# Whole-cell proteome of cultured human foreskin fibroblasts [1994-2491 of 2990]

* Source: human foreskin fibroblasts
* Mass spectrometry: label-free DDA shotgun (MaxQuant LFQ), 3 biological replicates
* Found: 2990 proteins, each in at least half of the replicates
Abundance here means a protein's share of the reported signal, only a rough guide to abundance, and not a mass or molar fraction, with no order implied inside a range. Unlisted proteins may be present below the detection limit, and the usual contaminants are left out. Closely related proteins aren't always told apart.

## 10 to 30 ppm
symbol	accession	description
ABCC1	P33527	Multidrug resistance-associated protein 1
ACACB	O00763	Acetyl-CoA carboxylase 2
ACADS	P16219	Short-chain specific acyl-CoA dehydrogenase, mitochondrial
ACAP2	Q15057	Arf-GAP with coiled-coil, ANK repeat and PH domain-containing protein 2
ACSF3	Q4G176	Malonate--CoA ligase ACSF3, mitochondrial
ACTBL2	Q562R1	Beta-actin-like protein 2
ACTR1B	P42025	Beta-centractin
ACY1	Q03154	Aminoacylase-1
ADISSP	Q9GZN8	Adipose-secreted signaling protein
ADPRS	Q9NX46	ADP-ribosylhydrolase ARH3
AGL	P35573	Glycogen debranching enzyme
AGO2	Q9UKV8	Protein argonaute-2
AIP	O00170	AH receptor-interacting protein
AK4	P27144	Adenylate kinase 4, mitochondrial
AK5	Q9Y6K8	Adenylate kinase isoenzyme 5
AKR1C3/AKR1C4	P42330	Aldo-keto reductase family 1 member C3
AKT1	P31749	RAC-alpha serine/threonine-protein kinase
ALG2	Q9H553	Alpha-1,3/1,6-mannosyltransferase ALG2
ALG5	Q9Y673	Dolichyl-phosphate beta-glucosyltransferase
ANO6	Q4KMQ2	Anoctamin-6
ANTXR1	Q9H6X2	Anthrax toxin receptor 1
APOO	Q9BUR5	MICOS complex subunit MIC26
APOOL	Q6UXV4	MICOS complex subunit MIC27
ARAP1	Q96P48	Arf-GAP with Rho-GAP domain, ANK repeat and PH domain-containing protein 1
ARFGAP1	Q8N6T3	ADP-ribosylation factor GTPase-activating protein 1
ARFIP1	P53367	Arfaptin-1
ARHGAP17	Q68EM7	Rho GTPase-activating protein 17
ARHGEF1	Q92888	Rho guanine nucleotide exchange factor 1
ARHGEF10	O15013	Rho guanine nucleotide exchange factor 10
ARIH1	Q9Y4X5	E3 ubiquitin-protein ligase ARIH1
ARMC10	Q8N2F6	Armadillo repeat-containing protein 10
ARMCX2	Q7L311	Armadillo repeat-containing X-linked protein 2
ASCC3	Q8N3C0	Activating signal cointegrator 1 complex subunit 3
ASNS	P08243	Asparagine synthetase [glutamine-hydrolyzing]
ATG3	Q9NT62	Ubiquitin-like-conjugating enzyme ATG3
ATG7	O95352	Ubiquitin-like modifier-activating enzyme ATG7
ATP13A1	Q9HD20	Endoplasmic reticulum transmembrane helix translocase
ATP6AP1	Q15904	V-type proton ATPase subunit S1
BABAM2	Q9NXR7	BRISC and BRCA1-A complex member 2
BAG3	O95817	BAG family molecular chaperone regulator 3
BIN1	O00499	Myc box-dependent-interacting protein 1
BLM	P54132	RecQ-like DNA helicase BLM
BLMH	Q13867	Bleomycin hydrolase
BOP1	Q14137	Ribosome biogenesis protein BOP1
BRK1	Q8WUW1	Protein BRICK1
BUD31	P41223	Protein BUD31 homolog
BYSL	Q13895	Bystin
C11orf68	Q9H3H3	UPF0696 protein C11orf68
C6orf120	Q7Z4R8	UPF0669 protein C6orf120
C8orf82	Q6P1X6	UPF0598 protein C8orf82
CACNA2D1	P54289	Voltage-dependent calcium channel subunit alpha-2/delta-1
CAP2	P40123	Adenylyl cyclase-associated protein 2
CASP3	P42574	Caspase-3
CBS	P35520	Cystathionine beta-synthase
CBX1	P83916	Chromobox protein homolog 1
CCDC124	Q96CT7	Coiled-coil domain-containing protein 124
CCDC22	O60826	Coiled-coil domain-containing protein 22
CCDC6	Q16204	Coiled-coil domain-containing protein 6
CD248	Q9HCU0	Endosialin
CDV3	Q9UKY7	Protein CDV3 homolog
CEMIP	Q8WUJ3	Cell migration-inducing and hyaluronan-binding protein
CGNL1	Q0VF96	Cingulin-like protein 1
CHCHD2/CHCHD2P9	Q9Y6H1	Coiled-coil-helix-coiled-coil-helix domain-containing protein 2
CHMP1A	Q9HD42	Charged multivesicular body protein 1a
CHMP5	Q9NZZ3	Charged multivesicular body protein 5
CHTOP	Q9Y3Y2	Chromatin target of PRMT1 protein
CIAO1	O76071	Probable cytosolic iron-sulfur protein assembly protein CIAO1
CLCN7	P51798	H(+)/Cl(-) exchange transporter 7
CLIC2	O15247	Chloride intracellular channel protein 2
CLPX	O76031	ATP-dependent clpX-like chaperone, mitochondrial
CLUH	O75153	Clustered mitochondria protein homolog
CMYA5	Q8N3K9	Cardiomyopathy-associated protein 5
CNN1	P51911	Calponin-1
CNOT2	Q9NZN8	CCR4-NOT transcription complex subunit 2
CNOT9	Q92600	CCR4-NOT transcription complex subunit 9
CNPY3	Q9BT09	Protein canopy homolog 3
COL12A1	Q99715	Collagen alpha-1(XII) chain
COL4A3	Q01955	Collagen alpha-3(IV) chain
COL5A1	P20908	Collagen alpha-1(V) chain
COMMD4	Q9H0A8	COMM domain-containing protein 4
COMMD8	Q9NX08	COMM domain-containing protein 8
COPS7A	Q9UBW8	COP9 signalosome complex subunit 7a
CPD	O75976	Carboxypeptidase D
CPT2	P23786	Carnitine O-palmitoyltransferase 2, mitochondrial
CRIP2	P52943	Cysteine-rich protein 2
CSTF3	Q12996	Cleavage stimulation factor subunit 3
CTNNBL1	Q8WYA6	Beta-catenin-like protein 1
CUL1	Q13616	Cullin-1
CUL4B	Q13620	Cullin-4B
CYGB	Q8WWM9	Cytoglobin
DARS2	Q6PI48	Aspartate--tRNA ligase, mitochondrial
DCTN4	Q9UJW0	Dynactin subunit 4
DDRGK1	Q96HY6	DDRGK domain-containing protein 1
DERL1	Q9BUN8	Derlin-1
DFFA	O00273	DNA fragmentation factor subunit alpha
DGLUCY	Q7Z3D6	D-glutamate cyclase, mitochondrial
DHX36	Q9H2U1	ATP-dependent DNA/RNA helicase DHX36
DHX57	Q6P158	Putative ATP-dependent RNA helicase DHX57
DLG1	Q12959	Disks large homolog 1
DNAJC11	Q9NVH1	DnaJ homolog subfamily C member 11
DNAJC5	Q9H3Z4	DnaJ homolog subfamily C member 5
DNAJC9	Q8WXX5	DnaJ homolog subfamily C member 9
DNPH1	O43598	5-hydroxymethyl-dUMP N-hydrolase
DOCK5	Q9H7D0	Dedicator of cytokinesis protein 5
DPM3	Q9P2X0	Dolichol-phosphate mannosyltransferase subunit 3
DPP9	Q86TI2	Dipeptidyl peptidase 9
DRG2	P55039	Developmentally-regulated GTP-binding protein 2
DST	Q03001	Dystonin
DYNLL2	Q96FJ2	Dynein light chain 2, cytoplasmic
EFL1	Q7Z2Z2	Elongation factor-like GTPase 1
EIF4G3	O43432	Eukaryotic translation initiation factor 4 gamma 3
ELOVL5	Q9NYP7	Very long chain fatty acid elongase 5
EMC2	Q15006	ER membrane protein complex subunit 2
EMG1	Q92979	Ribosomal RNA small subunit methyltransferase NEP1
EML1	O00423	Echinoderm microtubule-associated protein-like 1
EML2	O95834	Echinoderm microtubule-associated protein-like 2
ENAH	Q8N8S7	Protein enabled homolog
ENOPH1	Q9UHY7	Enolase-phosphatase E1
ENPP1	P22413	Ectonucleotide pyrophosphatase/phosphodiesterase family member 1
ENY2	Q9NPA8	Transcription and mRNA export factor ENY2
EPS15L1	Q9UBC2	Epidermal growth factor receptor substrate 15-like 1
EPS8	Q12929	Epidermal growth factor receptor kinase substrate 8
EPS8L2	Q9H6S3	Epidermal growth factor receptor kinase substrate 8-like protein 2
ERC1	Q8IUD2	ELKS/Rab6-interacting/CAST family member 1
ERLEC1	Q96DZ1	Endoplasmic reticulum lectin 1
EXOC1	Q9NV70	Exocyst complex component 1
EXOC2	Q96KP1	Exocyst complex component 2
EXOC3	O60645	Exocyst complex component 3
EXOC5	O00471	Exocyst complex component 5
EXOG	Q9Y2C4	Nuclease EXOG, mitochondrial
EXOSC7	Q15024	Exosome complex component RRP42
FABP4	P15090	Fatty acid-binding protein, adipocyte
FADD	Q13158	FAS-associated death domain protein
FADS1	O60427	Acyl-CoA (8-3)-desaturase
FAF1	Q9UNN5	FAS-associated factor 1
FAM91A1	Q658Y4	Protein FAM91A1
FAS	P25445	Tumor necrosis factor receptor superfamily member 6
FBLIM1	Q8WUP2	Filamin-binding LIM protein 1
FGF2	P09038	Fibroblast growth factor 2
FIP1L1	Q6UN15	Pre-mRNA 3'-end-processing factor FIP1
FKBP14	Q9NWM8	Peptidyl-prolyl cis-trans isomerase FKBP14
FMR1	Q06787	Fragile X messenger ribonucleoprotein 1
FN3KRP	Q9HA64	Ketosamine-3-kinase
FNDC3B	Q53EP0	Fibronectin type III domain-containing protein 3B
FNTA	P49354	Protein farnesyltransferase/geranylgeranyltransferase type-1 subunit alpha
FOCAD	Q5VW36	Focadhesin
GALE	Q14376	UDP-glucose 4-epimerase
GALK1	P51570	Galactokinase
GALNS	P34059	N-acetylgalactosamine-6-sulfatase
GAR1	Q9NY12	H/ACA ribonucleoprotein complex subunit 1
GBP2	P32456	Guanylate-binding protein 2
GCSH	P23434	Glycine cleavage system H protein, mitochondrial
GEMIN5	Q8TEQ6	Gem-associated protein 5
GFM1	Q96RP9	Elongation factor G, mitochondrial
GHITM	Q9H3K2	Growth hormone-inducible transmembrane protein
GIPC1	O14908	PDZ domain-containing protein GIPC1
GJA1	P17302	Gap junction alpha-1 protein
GLRX5	Q86SX6	Glutaredoxin-related protein 5, mitochondrial
GLT8D1	Q68CQ7	Glycosyltransferase 8 domain-containing protein 1
GMPPB	Q9Y5P6	Mannose-1-phosphate guanylyltransferase catalytic subunit beta
GNAI3	P08754	Guanine nucleotide-binding protein G(i) subunit alpha-3
GNB4	Q9HAV0	Guanine nucleotide-binding protein subunit beta-4
GNL3	Q9BVP2	Guanine nucleotide-binding protein-like 3
GOLT1B	Q9Y3E0	Vesicle transport protein GOT1B
GSPT2	Q8IYD1	Eukaryotic peptide chain release factor GTP-binding subunit ERF3B
GSTM4	Q03013	Glutathione S-transferase Mu 4
GTPBP4	Q9BZE4	GTP-binding protein 4
GUSB	P08236	Beta-glucuronidase
HBS1L	Q9Y450	HBS1-like protein
HIGD2A	Q9BW72	HIG1 domain family member 2A, mitochondrial
HPCAL1	P37235	Hippocalcin-like protein 1
HS1BP3	Q53T59	HCLS1-binding protein 3
HSPA12A	O43301	Heat shock 70 kDa protein 12A
HSPA14	Q0VDF9	Heat shock 70 kDa protein 14
IFI35	P80217	Interferon-induced 35 kDa protein
IFT25	Q9Y547	Intraflagellar transport protein 25 homolog
IFT27	Q9BW83	Intraflagellar transport protein 27 homolog
IGFBP5	P24593	Insulin-like growth factor-binding protein 5
ITFG1	Q8TB96	T-cell immunomodulatory protein
ITGB5	P18084	Integrin beta-5
ITM2B	Q9Y287	Integral membrane protein 2B
KGD4	P82909	Alpha-ketoglutarate dehydrogenase component 4
KPNA1	P52294	Importin subunit alpha-5
LAMB2	P55268	Laminin subunit beta-2
LAMTOR4	Q0VGL1	Ragulator complex protein LAMTOR4
LBR	Q14739	Delta(14)-sterol reductase LBR
LEMD2	Q8NC56	LEM domain-containing protein 2
LGALS3BP	Q08380	Galectin-3-binding protein
LNPK	Q9C0E8	Endoplasmic reticulum junction formation protein lunapark
LPAR1	Q92633	Lysophosphatidic acid receptor 1
LRRC40	Q9H9A6	Leucine-rich repeat-containing protein 40
LRRN4CL	Q8ND94	LRRN4 C-terminal-like protein
LSM1	O15116	U6 snRNA-associated Sm-like protein LSm1
LSM12	Q3MHD2	Protein LSM12
LYPLAL1	Q5VWZ2	Lysophospholipase-like protein 1
LZTFL1	Q9NQ48	Leucine zipper transcription factor-like protein 1
MACROD1	Q9BQ69	ADP-ribose glycohydrolase MACROD1
MAN2A1	Q16706	Alpha-mannosidase 2
MAP2K1	Q02750	Dual specificity mitogen-activated protein kinase kinase 1
MAP2K3	P46734	Dual specificity mitogen-activated protein kinase kinase 3
MAPK14	Q16539	Mitogen-activated protein kinase 14
MARCKSL1	P49006	MARCKS-related protein
MCM2	P49736	DNA replication licensing factor MCM2
MCM6	Q14566	DNA replication licensing factor MCM6
MEAK7	Q6P9B6	MTOR-associated protein MEAK7
MFSD1	Q9H3U5	Lysosomal dipeptide transporter MFSD1
MFSD10	Q14728	Major facilitator superfamily domain-containing protein 10
MIPEP	Q99797	Mitochondrial intermediate peptidase
MIX23	Q4VC31	Protein MIX23
MMAB	Q96EY8	Corrinoid adenosyltransferase MMAB
MMGT1	Q8N4V1	ER membrane protein complex subunit 5
MPC2	O95563	Mitochondrial pyruvate carrier 2
MPRIP	Q6WCQ1	Myosin phosphatase Rho-interacting protein
MPST	P25325	3-mercaptopyruvate sulfurtransferase
MRE11	P49959	Double-strand break repair protein MRE11
MRPL1	Q9BYD6	Large ribosomal subunit protein uL1m
MRPL10	Q7Z7H8	Large ribosomal subunit protein uL10m
MRPL13	Q9BYD1	Large ribosomal subunit protein uL13m
MRPL15	Q9P015	Large ribosomal subunit protein uL15m
MRPL16	Q9NX20	Large ribosomal subunit protein uL16m
MRPL19	P49406	Large ribosomal subunit protein bL19m
MRPL23	Q16540	Large ribosomal subunit protein uL23m
MRPL3	P09001	Large ribosomal subunit protein uL3m
MRPL37	Q9BZE1	Large ribosomal subunit protein mL37
MRPL39	Q9NYK5	Large ribosomal subunit protein mL39
MRPL44	Q9H9J2	Large ribosomal subunit protein mL44
MRPS17	Q9Y2R5	Small ribosomal subunit protein uS17m
MRPS18B	Q9Y676	Small ribosomal subunit protein mS40
MRPS22	P82650	Small ribosomal subunit protein mS22
MRPS23	Q9Y3D9	Small ribosomal subunit protein mS23
MRPS27	Q92552	Small ribosomal subunit protein mS27
MRPS30	Q9NP92	Large ribosomal subunit protein mL65
MRPS34	P82930	Small ribosomal subunit protein mS34
MRPS35	P82673	Small ribosomal subunit protein mS35
MRPS5	P82675	Small ribosomal subunit protein uS5m
MRPS7	Q9Y2R9	Small ribosomal subunit protein uS7m
MRTO4	Q9UKD2	mRNA turnover protein 4 homolog
MSRA	Q9UJ68	Mitochondrial peptide methionine sulfoxide reductase
MT-CO1	P00395	Cytochrome c oxidase subunit 1
MT-ND1	P03886	NADH-ubiquinone oxidoreductase chain 1
MTA2	O94776	Metastasis-associated protein MTA2
MTHFD1L	Q6UB35	Monofunctional C1-tetrahydrofolate synthase, mitochondrial
MTOR	P42345	Serine/threonine-protein kinase mTOR
MVK	Q03426	Mevalonate kinase
MYO5C	Q9NQX4	Unconventional myosin-Vc
NAGA	P17050	Alpha-N-acetylgalactosaminidase
NAPRT	Q6XQN6	Nicotinate phosphoribosyltransferase
NDUFA11	Q86Y39	NADH dehydrogenase [ubiquinone] 1 alpha subcomplex subunit 11
NDUFA12	Q9UI09	NADH dehydrogenase [ubiquinone] 1 alpha subcomplex subunit 12
NDUFA2	O43678	NADH dehydrogenase [ubiquinone] 1 alpha subcomplex subunit 2
NDUFA6	P56556	NADH dehydrogenase [ubiquinone] 1 alpha subcomplex subunit 6
NDUFB11	Q9NX14	NADH dehydrogenase [ubiquinone] 1 beta subcomplex subunit 11, mitochondrial
NDUFB5	O43674	NADH dehydrogenase [ubiquinone] 1 beta subcomplex subunit 5, mitochondrial
NDUFB6	O95139	NADH dehydrogenase [ubiquinone] 1 beta subcomplex subunit 6
NDUFB8	O95169	NADH dehydrogenase [ubiquinone] 1 beta subcomplex subunit 8, mitochondrial
NDUFS4	O43181	NADH dehydrogenase [ubiquinone] iron-sulfur protein 4, mitochondrial
NDUFS7	O75251	NADH dehydrogenase [ubiquinone] iron-sulfur protein 7, mitochondrial
NECAP2	Q9NVZ3	Adaptin ear-binding coat-associated protein 2
NECTIN2	Q92692	Nectin-2
NEK7	Q8TDX7	Serine/threonine-protein kinase Nek7
NEU1	Q99519	Sialidase-1
NFIX	Q14938	Nuclear factor 1 X-type
NFKB1	P19838	Nuclear factor NF-kappa-B p105 subunit
NFS1	Q9Y697	Cysteine desulfurase
NFU1	Q9UMS0	NFU1 iron-sulfur cluster scaffold homolog, mitochondrial
NHLRC2	Q8NBF2	NHL repeat-containing protein 2
NHP2	Q9NX24	H/ACA ribonucleoprotein complex subunit 2
NIFK	Q9BYG3	MKI67 FHA domain-interacting nucleolar phosphoprotein
NIPSNAP3A	Q9UFN0	Protein NipSnap homolog 3A
NIT1	Q86X76	Deaminated glutathione amidase
NME3	Q13232	Nucleoside diphosphate kinase 3
NOC3L	Q8WTT2	Nucleolar complex protein 3 homolog
NOL6	Q9H6R4	Nucleolar protein 6
NOL9	Q5SY16	Polynucleotide 5'-hydroxyl-kinase NOL9
NQO2	P16083	Ribosyldihydronicotinamide dehydrogenase [quinone]
NRAS	P01111	GTPase NRas
NT5DC2	Q9H857	5'-nucleotidase domain-containing protein 2
NTPCR	Q9BSD7	Cancer-related nucleoside-triphosphatase
NUDCD2	Q8WVJ2	NudC domain-containing protein 2
NUDT2	P50583	Bis(5'-nucleosyl)-tetraphosphatase [asymmetrical]
NUDT4	Q9NZJ9	Diphosphoinositol polyphosphate phosphohydrolase 2
NUMB	P49757	Protein numb homolog
NUP133	Q8WUM0	Nuclear pore complex protein Nup133
NUP214	P35658	Nuclear pore complex protein Nup214
NUP37	Q8NFH4	Nucleoporin Nup37
NUP43	Q8NFH3	Nucleoporin Nup43
NUP54	Q7Z3B4	Nucleoporin p54
NUP58	Q9BVL2	Nucleoporin p58/p45
NUP98	P52948	Nuclear pore complex protein Nup98-Nup96
NXN	Q6DKJ4	Nucleoredoxin
OSBPL1A	Q9BXW6	Oxysterol-binding protein-related protein 1
OXA1L	Q15070	Mitochondrial inner membrane protein OXA1L
PAK1	Q13153	Serine/threonine-protein kinase PAK 1
PC	P11498	Pyruvate carboxylase, mitochondrial
PCCA	P05165	Propionyl-CoA carboxylase alpha chain, mitochondrial
PCCB	P05166	Propionyl-CoA carboxylase beta chain, mitochondrial
PCK2	Q16822	Phosphoenolpyruvate carboxykinase [GTP], mitochondrial
PDE12	Q6L8Q7	2',5'-phosphodiesterase 12
PDGFRA	P16234	Platelet-derived growth factor receptor alpha
PDLIM1	O00151	PDZ and LIM domain protein 1
PDS5B	Q9NTI5	Sister chromatid cohesion protein PDS5 homolog B
PFDN1	O60925	Prefoldin subunit 1
PGP	A6NDG6	Glycerol-3-phosphate phosphatase
PHLDB1	Q86UU1	Pleckstrin homology-like domain family B member 1
PIGS	Q96S52	GPI-anchor transamidase component PIGS
PIGT	Q969N2	GPI-anchor transamidase component PIGT
PIP4P1	Q86T03	Type 1 phosphatidylinositol 4,5-bisphosphate 4-phosphatase
PITPNA	Q00169	Phosphatidylinositol transfer protein alpha isoform
PLCB3	Q01970	1-phosphatidylinositol 4,5-bisphosphate phosphodiesterase beta-3
PLEKHO2	Q8TD55	Pleckstrin homology domain-containing family O member 2
PLRG1	O43660	Pleiotropic regulator 1
PMM2	O15305	Phosphomannomutase 2
PMVK	Q15126	Phosphomevalonate kinase
PNN	Q9H307	Pinin
PNO1	Q9NRX1	RNA-binding protein PNO1
PNPLA6	Q8IY17	Patatin-like phospholipase domain-containing protein 6
PNPO	Q9NVS9	Pyridoxine-5'-phosphate oxidase
POLDIP2	Q9Y2S7	Polymerase delta-interacting protein 2
POLR2D	O15514	DNA-directed RNA polymerase II subunit RPB4
POLR2J/POLR2J3/POLR2J2	P52435	DNA-directed RNA polymerase II subunit RPB11-a
POP1	Q99575	Ribonucleases P/MRP protein subunit POP1
PPFIBP1	Q86W92	Liprin-beta-1
PPME1	Q9Y570	Protein phosphatase methylesterase 1
PPP2R5E	Q16537	Serine/threonine-protein phosphatase 2A 56 kDa regulatory subunit epsilon isoform
PPP3R1	P63098	Calcineurin subunit B type 1
PPP6R3	Q5H9R7	Serine/threonine-protein phosphatase 6 regulatory subunit 3
PRKACA	P17612	cAMP-dependent protein kinase catalytic subunit alpha
PRKAG1	P54619	5'-AMP-activated protein kinase subunit gamma-1
PRKCA/PRKCB	P17252	Protein kinase C alpha type
PRPF31	Q8WWY3	U4/U6 small nuclear ribonucleoprotein Prp31
PRPF40A	O75400	Pre-mRNA-processing factor 40 homolog A
PRPSAP2	O60256	Phosphoribosyl pyrophosphate synthase-associated protein 2
PRRC2C	Q9Y520	Protein PRRC2C
PRXL2A	Q9BRX8	Peroxiredoxin-like 2A
PSMB9	P28065	Proteasome subunit beta type-9
PTBP3	O95758	Polypyrimidine tract-binding protein 3
PUM1	Q14671	Pumilio homolog 1
PUM3	Q15397	Pumilio homolog 3
PURB	Q96QR8	Transcriptional regulator protein Pur-beta
PWP1	Q13610	Periodic tryptophan protein 1 homolog
PWP2	Q15269	Periodic tryptophan protein 2 homolog
PXDN	Q92626	Peroxidasin homolog
PXK	Q7Z7A4	PX domain-containing protein kinase-like protein
QKI	Q96PU8	KH domain-containing RNA-binding protein QKI
QRICH1	Q2TAL8	Transcriptional regulator QRICH1
RAB11FIP5	Q9BXF6	Rab11 family-interacting protein 5
RAB8B	Q92930	Ras-related protein Rab-8B
RABGAP1	Q9Y3P9	Rab GTPase-activating protein 1
RAD23A	P54725	UV excision repair protein RAD23 homolog A
RAF1/ARAF/BRAF	P04049	RAF proto-oncogene serine/threonine-protein kinase
RALB	P11234	Ras-related protein Ral-B
RANBP3	Q9H6Z4	Ran-binding protein 3
RANBP6	O60518	Ran-binding protein 6
RAP2C/RAP2A	Q9Y3L5	Ras-related protein Rap-2c
RASA1	P20936	Ras GTPase-activating protein 1
RBBP7	Q16576	Histone-binding protein RBBP7
RBBP9	O75884	Serine hydrolase RBBP9
RBM10	P98175	RNA-binding protein 10
RBM4/RBM4B	Q9BWF3	RNA-binding protein 4
RETSAT	Q6NUM9	All-trans-retinol 13,14-reductase
RHEB	Q15382	GTP-binding protein Rheb
RIN1	Q13671	Ras and Rab interactor 1
RMDN3	Q96TC7	Regulator of microtubule dynamics protein 3
RND3	P61587	Rho-related GTP-binding protein RhoE
RNMT	O43148	mRNA cap guanine-N(7) methyltransferase
RP2	O75695	Protein XRP2
RPA2	P15927	Replication protein A 32 kDa subunit
RPRD1B	Q9NQG5	Regulation of nuclear pre-mRNA domain-containing protein 1B
RRM2B	Q7LG56	Ribonucleoside-diphosphate reductase subunit M2 B
RRP12	Q5JTH9	RRP12-like protein
SAR1B	Q9Y6B6	Small COPII coat GTPase SAR1B
SARS2	Q9NP81	Serine--tRNA ligase, mitochondrial
SCAMP2	O15127	Secretory carrier-associated membrane protein 2
SCAMP4	Q969E2	Secretory carrier-associated membrane protein 4
SDF2	Q99470	Stromal cell-derived factor 2
SEC24B	O95487	Protein transport protein Sec24B
SELENOF	O60613	Selenoprotein F
SELENOM	Q8WWX9	Selenoprotein M
SEPTIN5	Q99719	Septin-5
SEPTIN8	Q92599	Septin-8
SERINC1	Q9NRX5	Serine incorporator 1
SF3B6	Q9Y3B4	Splicing factor 3B subunit 6
SFRP2	Q96HF1	Secreted frizzled-related protein 2
SH3GLB2	Q9NR46	Endophilin-B2
SH3KBP1	Q96B97	SH3 domain-containing kinase-binding protein 1
SHC1	P29353	SHC-transforming protein 1
SHMT1	P34896	Serine hydroxymethyltransferase, cytosolic
SIRT2	Q8IXJ6	NAD-dependent protein deacetylase sirtuin-2
SKIC2	Q15477	Superkiller complex protein 2
SLC12A4/SLC12A6	Q9UP95	Solute carrier family 12 member 4
SLC1A5	Q15758	Neutral amino acid transporter B(0)
SLC25A4	P12235	ADP/ATP translocase 1
SLC27A1	Q6PCB7	Long-chain fatty acid transport protein 1
SLC2A1	P11166	Solute carrier family 2, facilitated glucose transporter member 1
SLC30A7	Q8NEW0	Zinc transporter 7
SLC35B2	Q8TB61	Adenosine 3'-phospho 5'-phosphosulfate transporter 1
SLC38A2	Q96QD8	Sodium-coupled neutral amino acid symporter 2
SLC7A14	Q8TBB6	Solute carrier family 7 member 14
SMAD4	Q13485	Mothers against decapentaplegic homolog 4
SMARCB1	Q12824	SWI/SNF-related matrix-associated actin-dependent regulator of chromatin subfamily B member 1
SMARCC2	Q8TAQ2	SWI/SNF complex subunit SMARCC2
SMARCD2	Q92925	SWI/SNF-related matrix-associated actin-dependent regulator of chromatin subfamily D member 2
SNAP23	O00161	Synaptosomal-associated protein 23
SNAPIN	O95295	SNARE-associated protein Snapin
SNRPB2	P08579	U2 small nuclear ribonucleoprotein B''
SNTB1	Q13884	Beta-1-syntrophin
SNX1	Q13596	Sorting nexin-1
SNX17	Q15036	Sorting nexin-17
SNX27	Q96L92	Sorting nexin-27
SP100	P23497	Nuclear autoantigen Sp-100
SPAG9	O60271	C-Jun-amino-terminal kinase-interacting protein 4
SQLE	Q14534	Squalene monooxygenase
SRC	P12931	Proto-oncogene tyrosine-protein kinase Src
SRD5A2	P31213	3-oxo-5-alpha-steroid 4-dehydrogenase 2
SRP14	P37108	Signal recognition particle 14 kDa protein
SRP19	P09132	Signal recognition particle 19 kDa protein
SRSF11	Q05519	Serine/arginine-rich splicing factor 11
STAM	Q92783	Signal transducing adapter molecule 1
STIM1	Q13586	Stromal interaction molecule 1
STK4	Q13043	Serine/threonine-protein kinase 4
STRN	O43815	Striatin
STRN3	Q13033	Striatin-3
STX8	Q9UNK0	Syntaxin-8
STXBP1	P61764	Syntaxin-binding protein 1
SVIL	O95425	Supervillin
SYMPK	Q92797	Symplekin
SYNJ2BP	P57105	Synaptojanin-2-binding protein
TAOK1/TAOK3	Q7L7X3	Serine/threonine-protein kinase TAO1
TAP1	Q03518	Antigen peptide transporter 1
TBC1D23	Q9NUY8	TBC1 domain family member 23
TBC1D5	Q92609	TBC1 domain family member 5
TCEA1	P23193	Transcription elongation factor A protein 1
TCERG1	O14776	Transcription elongation regulator 1
TCOF1	Q13428	Treacle protein
TEAD1/TEAD3	P28347	Transcriptional enhancer factor TEF-1
TEX10	Q9NXF1	Testis-expressed protein 10
TFAM	Q00059	Transcription factor A, mitochondrial
THUMPD1	Q9NXG2	THUMP domain-containing protein 1
THYN1	Q9P016	Thymocyte nuclear protein 1
TIAL1	Q01085	Nucleolysin TIAR
TJP2	Q9UDY2	Tight junction protein 2
TM9SF1	O15321	Transmembrane 9 superfamily member 1
TMED1	Q13445	Transmembrane emp24 domain-containing protein 1
TMED4	Q7Z7H5	Transmembrane emp24 domain-containing protein 4
TMEM106B	Q9NUM4	Transmembrane protein 106B
TMEM126A	Q9H061	Transmembrane protein 126A
TMEM165	Q9HC07	Putative divalent cation/proton antiporter TMEM165
TMEM167A	Q8TBQ9	Protein kish-A
TMEM245	Q9H330	Transmembrane protein 245
TMEM35A	Q53FP2	Novel acetylcholine receptor chaperone
TMEM97	Q5BJF2	Sigma intracellular receptor 2
TMX4	Q9H1E5	Thioredoxin-related transmembrane protein 4
TNPO2	O14787	Transportin-2
TOMM20	Q15388	Mitochondrial import receptor subunit TOM20 homolog
TOMM34	Q15785	Mitochondrial import receptor subunit TOM34
TOR1A	O14656	Torsin-1A
TOR1B	O14657	Torsin-1B
TPMT	P51580	Thiopurine S-methyltransferase
TRAPPC3	O43617	Trafficking protein particle complex subunit 3
TTC1	Q99614	Tetratricopeptide repeat protein 1
TTC38	Q5R3I4	Tetratricopeptide repeat protein 38
TTN	Q8WZ42	Titin
TTYH3	Q9C0H2	Protein tweety homolog 3
U2SURP	O15042	U2 snRNP-associated SURP motif-containing protein
UACA	Q9BZF9	Uveal autoantigen with coiled-coil domains and ankyrin repeats
UBA5	Q9GZZ9	Ubiquitin-like modifier-activating enzyme 5
UBE2A	P49459	Ubiquitin-conjugating enzyme E2 A
UBE2H	P62256	Ubiquitin-conjugating enzyme E2 H
UBLCP1	Q8WVY7	Ubiquitin-like domain-containing CTD phosphatase 1
UBXN7	O94888	UBX domain-containing protein 7
UCHL5	Q9Y5K5	Ubiquitin carboxyl-terminal hydrolase isozyme L5
VAC14	Q08AM6	Protein VAC14 homolog
VAMP5	O95183	Vesicle-associated membrane protein 5
VAMP7	P51809	Vesicle-associated membrane protein 7
VASN	Q6EMK4	Vasorin
VPS11	Q9H270	Vacuolar protein sorting-associated protein 11 homolog
VPS13C	Q709C8	Intermembrane lipid transfer protein VPS13C
VPS16	Q9H269	Vacuolar protein sorting-associated protein 16 homolog
VPS26B	Q4G0F5	Vacuolar protein sorting-associated protein 26B
VPS35L	Q7Z3J2	VPS35 endosomal protein-sorting factor-like
VPS39	Q96JC1	Vam6/Vps39-like protein
VPS4A	Q9UN37	Vacuolar protein sorting-associated protein 4A
WASF2	Q9Y6W5	Actin-binding protein WASF2
WASHC2C/WASHC2A	Q9Y4E1	WASH complex subunit 2C
WASHC3	Q9Y3C0	WASH complex subunit 3
WASL	O00401	Actin nucleation-promoting factor WASL
WBP2	Q969T9	WW domain-binding protein 2
WDFY1	Q8IWB7	WD repeat and FYVE domain-containing protein 1
WDR11	Q9BZH6	WD repeat-containing protein 11
WDR12	Q9GZL7	Ribosome biogenesis protein WDR12
WDR43	Q15061	WD repeat-containing protein 43
WFS1	O76024	Wolframin
WNK1	Q9H4A3	Serine/threonine-protein kinase WNK1
YARS2	Q9Y2Z4	Tyrosine--tRNA ligase, mitochondrial
YIPF4	Q9BSR8	Protein YIPF4
YTHDF3/YTHDF1	Q7Z739	YTH domain-containing family protein 3
ZC3H15	Q8WU90	Zinc finger CCCH domain-containing protein 15
ZFPL1	O95159	Zinc finger protein-like 1